# Phgdh (D-3-phosphoglycerate dehydrogenase), Mus musculus [Q61753] (entries 1 to 288 of 577)

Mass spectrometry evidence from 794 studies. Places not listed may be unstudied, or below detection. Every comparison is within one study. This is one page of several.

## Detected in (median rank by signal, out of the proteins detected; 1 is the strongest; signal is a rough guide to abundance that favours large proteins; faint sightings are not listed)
- lung adenocarcinoma cells — no. 38 of 5500 (1 study)
- pancreatic epithelial cells — no. 38 of 5400 (1 study)
- CT26 cells — no. 30 of 2100 (1 study)
- mIMCD-3 cells — no. 56 of 5100 (2 studies, 45 to 66)
- blood progenitor cells — no. 79 of 8300 (1 study)
- IMG microglial cells — no. 77 of 7700 (2 studies, 36 to 120)
- Ba/F3 cells — no. 65 of 4900 (3 studies, 57 to 140)
- CLU177 cells — no. 60 of 4100 (1 study)
- iKras PDAC cells — no. 71 of 5100 (1 study)
- LM3 cells — no. 76 of 5800 (1 study)
- ML-1 cells — no. 84 of 7000 (1 study)
- NSC-34 cells — no. 81 of 6300 (1 study)
- B16-F10 cells — no. 88 of 7400 (1 study)
- visceral adipose tissue — no. 88 of 6300 (2 studies, 67 to 110)
- MPC3 cells — no. 56 of 2500 (1 study)
- pancreatic cancer organoids — no. 82 of 5100 (1 study)
- RIL-175 cells — no. 52 of 1900 (1 study)
- pancreas — no. 84 of 4800 (4 studies, 64 to 120)
- cytotoxic T cells — no. 100 of 6600 (5 studies, 88 to 160)
- Pfa1 cells — no. 81 of 4100 (1 study)
- cancer-associated fibroblasts — no. 100 of 5500 (1 study)
- AML12 cells — no. 87 of 4100 (3 studies, 77 to 93)
- BMA3.1A7 cells — no. 100 of 5500 (1 study)
- lung tumor-derived cells — no. 61 of 1800 (1 study)
- Hepa 1-6 cells — no. 120 of 6100 (2 studies, 79 to 150)
- immortalized macrophages — no. 86 of 3400 (2 studies, 53 to 120)
- T-cell blasts — no. 95 of 4100 (1 study)
- RAW264.7 cells — no. 110 of 4900 (5 studies, 84 to 160)
- spermatogonia — no. 120 of 5900 (2 studies, 110 to 130)
- reprogrammed hepatocytes — no. 97 of 3800 (1 study)
- BV-2 cells — no. 120 of 6000 (5 studies, 38 to 400)
- immortalized bone marrow-derived macrophages — no. 110 of 4400 (5 studies, 74 to 260)
- hepatoma cells — no. 150 of 8600 (1 study)
- neural stem cells — no. 98 of 3600 (4 studies, 50 to 470)
- GT1-7 cells — no. 100 of 3700 (1 study)
- C2C12 cells — no. 140 of 6100 (2 studies, 96 to 180)
- thymus — no. 160 of 7800 (3 studies, 160 to 190)
- N9 microglia — no. 150 of 6300 (1 study)
- LLC cells — no. 140 of 5500 (1 study)
- Neuro-2a cells — no. 140 of 5200 (4 studies, 79 to 220)
- NCU10K cells — no. 120 of 3600 (1 study)
- cortical cultures (Mus musculus with Human alphaherpesvirus 1) — no. 120 of 4100 (1 study)
- midbrain — no. 140 of 5100 (1 study)
- bone marrow pro/pre-B cells — no. 130 of 4200 (1 study)
- pancreatic cancer cells — no. 160 of 7100 (1 study)
- small cell lung cancer cells — no. 150 of 5700 (1 study)
- neocortex — no. 140 of 5100 (1 study)
- subcutaneous adipose tissue — no. 160 of 6200 (2 studies, 150 to 160)
- embryonic cerebral cortex — no. 160 of 6200 (2 studies, 130 to 190)
- astrocytes — no. 170 of 6800 (2 studies, 130 to 220)
- MEF cells — no. 150 of 5100 (1 study)
- hepatocellular carcinoma tumor — no. 71 of 1100 (1 study)
- fetal liver HSPCs — no. 130 of 3800 (1 study)
- activated T cells — no. 100 of 2300 (1 study)
- embryonic fibroblasts — no. 160 of 4800 (26 studies, middle half 110 to 220)
- 3T3-L1 adipocytes — no. 120 of 3000 (1 study)
- epididymal white adipose tissue — no. 160 of 4800 (5 studies, 90 to 280)
- cortical GFP-negative cells — no. 140 of 3900 (2 studies, 110 to 180)
- B16 cells — no. 170 of 5600 (1 study)
- activated splenocytes — no. 170 of 5000 (1 study)
- NIH-3T3 cells — no. 160 of 4300 (9 studies, middle half 130 to 210)
- lung fibroblasts — no. 210 of 7100 (1 study)
- Pfa1 embryonic fibroblasts — no. 110 of 1900 (1 study)
- gonadal adipose tissue — no. 200 of 6400 (1 study)
- fibroblasts — no. 200 of 6400 (2 studies, 72 to 330)
- kidney medullary cells — no. 160 of 4200 (1 study)
- paw skin — no. 210 of 6900 (2 studies, 200 to 220)
- CD8+ T cells — no. 210 of 6500 (15 studies, middle half 130 to 320)
- head — no. 200 of 5800 (1 study)
- induced regulatory T cells — no. 160 of 3800 (1 study)
- spleen T cells — no. 150 of 3300 (1 study)
- RAW264.7 cells (Mus musculus with Streptococcus suis) — no. 140 of 2800 (1 study)
- lens fiber cells — no. 130 of 2300 (1 study)
- cortical cultures — no. 140 of 2700 (2 studies, 96 to 190)
- cortical astrocytes — no. 170 of 3900 (2 studies, 95 to 250)
- preMegE bone marrow progenitors — no. 190 of 4200 (1 study)
- E0771 cells — no. 230 of 6000 (1 study)
- monocytic MDSCs — no. 130 of 1900 (1 study)
- mini-oocytes — no. 230 of 6000 (1 study)
- MH22a cells — no. 240 of 6300 (1 study)
- activated B cells — no. 270 of 7800 (2 studies, 260 to 280)
- peripheral nerve — no. 170 of 2900 (1 study)
- Th2 cells — no. 260 of 7200 (2 studies)
- preCFU-E bone marrow progenitors — no. 210 of 4400 (1 study)
- lineage-negative bone marrow cells — no. 200 of 4000 (1 study)
- TtT/GF cells — no. 140 of 2000 (1 study)
- EpH4 cells — no. 130 of 1800 (1 study)
- hippocampal neurons — no. 270 of 7300 (2 studies, 150 to 400)
- Hoxb8-FL cells — no. 160 of 2600 (1 study)
- inhibitory forebrain neurons — no. 200 of 3800 (1 study)
- lymph node T cells — no. 270 of 7000 (1 study)
- pericytes — no. 230 of 5000 (1 study)
- tenocytes — no. 260 of 6200 (1 study)
- spinal cord neural stem cells — no. 250 of 5400 (1 study)
- pre-B cells — no. 190 of 3000 (2 studies, 130 to 250)
- bEnd.3 cells — no. 250 of 5300 (2 studies, 200 to 300)
- KPK cells — no. 210 of 3700 (1 study)
- sciatic nerve — no. 260 of 5500 (6 studies, 200 to 520)
- embryo head — no. 310 of 7400 (1 study)
- somites — no. 310 of 7500 (1 study)
- natural killer cells — no. 240 of 4600 (2 studies, 140 to 350)
- activated CD4+ T cells — no. 250 of 4600 (2 studies, 200 to 300)
- hematopoietic progenitor cells — no. 300 of 6600 (1 study)
- muscle satellite cells — no. 190 of 2700 (1 study)
- olfactory bulb — no. 220 of 3600 (3 studies, 180 to 420)
- CD4+ T cells — no. 290 of 6100 (9 studies, middle half 170 to 390)
- blastocyst — no. 240 of 4200 (5 studies, 100 to 340)
- anterior presomitic mesoderm — no. 330 of 7500 (1 study)
- lens — no. 210 of 3100 (2 studies, 180 to 240)
- MIN6 cells — no. 290 of 5600 (2 studies, 260 to 330)
- PMJ2-R cells — no. 76 of 370 (1 study)
- CGR8 cells — no. 310 of 6000 (1 study)
- forebrain — no. 270 of 4700 (2 studies, 210 to 330)
- microglia — no. 300 of 5600 (10 studies, middle half 220 to 450)
- cortical thymic epithelial cells — no. 220 of 2900 (1 study)
- Hoxb8 progenitor cells — no. 280 of 4800 (1 study)
- spinal cord — no. 240 of 3300 (6 studies, 190 to 400)
- subcutaneous white adipose tissue — no. 320 of 6100 (3 studies, 89 to 340)
- T cells — no. 300 of 5100 (4 studies, 130 to 400)
- pluripotent stem cells — no. 350 of 7000 (1 study)
- posterior presomitic mesoderm — no. 360 of 7400 (1 study)
- Y1 cells — no. 250 of 3400 (1 study)
- corpus callosum — no. 300 of 5100 (2 studies, 300 to 310)
- neural progenitor cells — no. 210 of 2400 (3 studies, 30 to 230)
- spleen B cells — no. 330 of 5900 (2 studies, 300 to 360)
- cochlea — no. 160 of 1300 (1 study)
- marginal zone B cells — no. 320 of 4900 (1 study)
- cortical neurons (Mus musculus with West Nile virus) — no. 320 of 4800 (1 study)
- splenic marginal zone B cells — no. 320 of 4900 (1 study)
- cortical neurons — no. 320 of 4900 (9 studies, middle half 220 to 1100)
- hematopoietic stem cells — no. 180 of 1500 (3 studies, 91 to 370)
- skin fibroblasts — no. 330 of 5400 (1 study)
- submandibular gland — no. 280 of 3900 (1 study)
- dentate gyrus — no. 280 of 3800 (2 studies, 140 to 420)
- lymph node fibroblastic reticular cells — no. 240 of 2800 (1 study)
- renal proximal tubule cells — no. 220 of 2000 (1 study)
- spinal cord stem cell cultures — no. 340 of 4900 (1 study)
- primary myoblasts — no. 350 of 5000 (2 studies, 250 to 450)
- mammary tumor cells — no. 260 of 2800 (2 studies, 74 to 450)
- dorsal root ganglion — no. 440 of 7900 (3 studies, 420 to 860)
- cortical projection neurons — no. 190 of 1400 (1 study)
- cortico-hippocampal neurons — no. 310 of 3800 (1 study)
- tail tendon — no. 250 of 2300 (1 study)
- prostate — no. 290 of 3100 (2 studies, 210 to 370)
- hypothalamus — no. 330 of 3900 (9 studies, middle half 280 to 470)
- bone marrow monocytes — no. 350 of 4100 (1 study)
- ventral tegmental area — no. 310 of 3200 (1 study)
- striatum — no. 370 of 4700 (11 studies, middle half 230 to 490)
- sublingual gland — no. 350 of 3900 (1 study)
- γδT17 cells — no. 440 of 6100 (1 study)
- thalamus — no. 420 of 5200 (2 studies, 390 to 440)
- C2C12 myotubes — no. 350 of 3700 (4 studies, 160 to 860)
- naive CD8+ T cells — no. 400 of 4700 (2 studies, 310 to 490)
- LSK hematopoietic stem and progenitor cells — no. 230 of 1500 (1 study)
- alveolar macrophages — no. 380 of 4000 (1 study)
- Th17 cells — no. 410 of 4600 (2 studies, 260 to 560)
- B cells — no. 470 of 6000 (3 studies, 360 to 590)
- hippocampus — no. 380 of 4100 (49 studies, middle half 320 to 480)
- preosteoclasts — no. 450 of 5600 (1 study)
- spleen — no. 480 of 6100 (13 studies, middle half 420 to 600)
- retinal progenitor cells — no. 420 of 4700 (1 study)
- calvarial osteoblasts — no. 430 of 4800 (1 study)
- hippocampal slice culture — no. 260 of 1800 (1 study)
- gastruloids — no. 440 of 5000 (1 study)
- brainstem — no. 440 of 5000 (2 studies, 420 to 460)
- morula — no. 310 of 2400 (4 studies, 200 to 650)
- peritoneal exudate cells — no. 450 of 4700 (1 study)
- forearm bone — no. 530 of 6400 (1 study)
- gonadal white adipocytes — no. 580 of 7600 (1 study)
- MC3T3 cells — no. 150 of 480 (1 study)
- brain — no. 450 of 4400 (45 studies, middle half 340 to 600)
- frontal cortex — no. 440 of 4200 (3 studies, 440 to 610)
- bone marrow stromal cells — no. 200 of 800 (1 study)
- femur — no. 540 of 6200 (1 study)
- pelvis — no. 550 of 6100 (1 study)
- reticulocytes — no. 310 of 2000 (1 study)
- embryonic stem cells — no. 490 of 5000 (25 studies, middle half 280 to 660)
- splenic CD4+ T cells — no. 290 of 1700 (1 study)
- adipose tissue — no. 570 of 6500 (1 study)
- cerebellum — no. 420 of 3500 (12 studies, middle half 360 to 430)
- spinal cord macrophages — no. 650 of 8400 (1 study)
- naive CD4+ T cells — no. 430 of 3500 (4 studies, 320 to 450)
- intestinal organoids — no. 490 of 4600 (3 studies, 300 to 530)
- cardiac outflow tract — no. 570 of 6200 (1 study)
- back skin — no. 440 of 3600 (1 study)
- spermatocytes — no. 620 of 7000 (1 study)
- testis — no. 530 of 5200 (9 studies, middle half 300 to 570)
- pancreatic islets — no. 570 of 5700 (6 studies, 450 to 1200)
- lung tumor — no. 540 of 5000 (2 studies, 320 to 750)
- cerebral cortex — no. 510 of 4400 (16 studies, middle half 390 to 630)
- cortex — no. 380 of 2500 (5 studies, 270 to 620)
- embryo — no. 560 of 5400 (2 studies, 200 to 930)
- bone marrow neutrophils — no. 470 of 3700 (4 studies, 210 to 720)
- cultured microglia — no. 660 of 7000 (1 study)
- C2C12 myoblasts — no. 330 of 1700 (1 study)
- sperm — no. 530 of 4200 (3 studies, 330 to 1000)
- bone marrow-derived dendritic cells — no. 450 of 2900 (2 studies, 420 to 480)
- lacrimal gland — no. 320 of 1500 (1 study)
- prefrontal cortex — no. 630 of 5600 (4 studies, 430 to 690)
- MutuDC cells — no. 690 of 6400 (1 study)
- bone marrow — no. 440 of 2600 (5 studies, 300 to 570)
- stomach — no. 780 of 7700 (3 studies, 630 to 880)
- calvaria — no. 600 of 4600 (1 study)
- mixed forebrain culture — no. 520 of 3300 (1 study)
- nucleus accumbens — no. 370 of 1700 (4 studies, 320 to 540)
- cornea (Mus musculus with Homo sapiens) — no. 260 of 830 (1 study)
- dendritic cells — no. 220 of 560 (1 study)
- Hoxb8-derived macrophages — no. 660 of 5100 (2 studies)
- bone marrow-derived dendritic cells (Mus musculus with Murine coronavirus) — no. 470 of 2600 (1 study)
- ovary — no. 770 of 6900 (2 studies, 490 to 1100)
- cardiac endothelial cells — no. 440 of 2100 (1 study)
- forepaw — no. 560 of 3500 (1 study)
- bone marrow inflammatory monocytes — no. 800 of 6700 (1 study)
- Purkinje cells — no. 500 of 2600 (1 study)
- 8-cell embryo — no. 430 of 1900 (4 studies, 380 to 720)
- intestinal crypts — no. 610 of 3800 (2 studies, 320 to 900)
- ventral mesencephalon — no. 390 of 1500 (1 study)
- Paneth cells (Mus musculus with Salmonella enterica) — no. 690 of 4600 (1 study)
- suprachiasmatic nucleus — no. 400 of 1500 (1 study)
- Paneth cells — no. 710 of 4600 (1 study)
- skin — no. 540 of 2600 (4 studies, 200 to 690)
- medial forebrain bundle — no. 410 of 1500 (1 study)
- podocytes — no. 790 of 5500 (2 studies, 78 to 1500)
- granulosa cells — no. 610 of 3200 (1 study)
- caudate putamen — no. 420 of 1500 (1 study)
- lung neutrophils — no. 700 of 4000 (2 studies, 390 to 1000)
- motor cortex — no. 510 of 2100 (1 study)
- cornea — no. 360 of 1000 (2 studies, 340 to 380)
- peritoneal mast cells — no. 790 of 4700 (1 study)
- kidney abscess (Mus musculus with Staphylococcus aureus) — no. 530 of 2100 (1 study)
- blood myeloid cells — no. 910 of 6000 (1 study)
- blood basophils — no. 720 of 3700 (1 study)
- bone marrow-derived macrophages — no. 710 of 3600 (13 studies, middle half 460 to 950)
- forebrain excitatory neurons — no. 820 of 4700 (1 study)
- medial prefrontal cortex — no. 590 of 2400 (1 study)
- pulmonary artery smooth muscle cells — no. 580 of 2200 (1 study)
- saliva — no. 660 of 2700 (1 study)
- myeloid-derived suppressor cells — no. 230 of 340 (1 study)
- jejunum — no. 1000 of 6700 (2 studies, 570 to 1500)
- late 2-cell embryo — no. 920 of 5200 (2 studies, 840 to 1000)
- synovial fluid — no. 580 of 2000 (1 study)
- ascites — no. 500 of 1500 (2 studies, 440 to 560)
- late 1-cell embryo — no. 960 of 5200 (2 studies, 830 to 1100)
- dentate gyrus granule cell layer — no. 810 of 3700 (1 study)
- MII oocytes — no. 960 of 5200 (2 studies, 840 to 1100)
- colon (Mus musculus with Citrobacter rodentium) — no. 960 of 4700 (1 study)
- Hoxb8-derived neutrophils — no. 880 of 3900 (1 study)
- muscle stem cells — no. 1100 of 5900 (2 studies, 200 to 2000)
- leukemia stem cells — no. 1100 of 6100 (2 studies, 380 to 1800)
- primary neurons — no. 1000 of 5000 (2 studies, 470 to 1600)
- liver-recruited macrophages — no. 980 of 4600 (1 study)
- osteoclasts — no. 840 of 3400 (1 study)
- blood plasma — no. 730 of 2400 (1 study)
- large intestine — no. 1300 of 7300 (1 study)
- intestine — no. 1400 of 7600 (3 studies, 930 to 1500)
- Renca cells — no. 470 of 920 (1 study)
- gonadal white adipose tissue — no. 510 of 1000 (1 study)
- colon — no. 910 of 3300 (12 studies, middle half 740 to 1200)
- abscess interface (Mus musculus with Staphylococcus aureus) — no. 740 of 2200 (1 study)
- macrophages — no. 1200 of 5500 (2 studies, 830 to 1500)
- oocytes — no. 980 of 3600 (4 studies, 560 to 1800)
- colonic mucus — no. 640 of 1500 (1 study)
- colon crypt stem cells — no. 660 of 1600 (1 study)
- intestinal epithelial cells — no. 1400 of 7300 (1 study)
- KP-1 cells — no. 1000 of 3600 (1 study)
- splenic red pulp macrophages — no. 1400 of 6400 (1 study)
- tendon — no. 1000 of 3600 (1 study)
- AML cells — no. 1300 of 5600 (1 study)
- gastric epithelial cells — no. 1100 of 4400 (1 study)
- cecal submucosal edema — no. 780 of 2100 (1 study)
- ear dermis — no. 780 of 2000 (1 study)
- brain endothelial cells — no. 1300 of 4900 (4 studies, 350 to 2000)
- hippocampal CA pyramidal cell layer — no. 1100 of 3800 (1 study)
- mast cells — no. 1500 of 6600 (1 study)
- circle of Willis — no. 1200 of 4000 (1 study)
- ileum — no. 1200 of 3800 (2 studies, 880 to 1400)
- proximal colon — no. 1500 of 5900 (1 study)
- distal colon — no. 1500 of 6000 (1 study)
- neuroblastoma tumor — no. 1800 of 8200 (2 studies, 1700 to 1800)
- full-grown oocytes — no. 1300 of 4200 (1 study)
- muscle — no. 1200 of 3500 (1 study)
- thoracic aorta — no. 1700 of 7900 (1 study)
- tear fluid — no. 720 of 1300 (2 studies, 580 to 850)
- brown adipose tissue — no. 1300 of 4500 (10 studies, middle half 920 to 1500)
- cecum — no. 1300 of 4200 (1 study)
- diaphragm — no. 1600 of 6100 (1 study)
- quadriceps muscle — no. 1400 of 4700 (2 studies, 980 to 1900)
- 4-cell embryo — no. 790 of 1400 (3 studies, 450 to 830)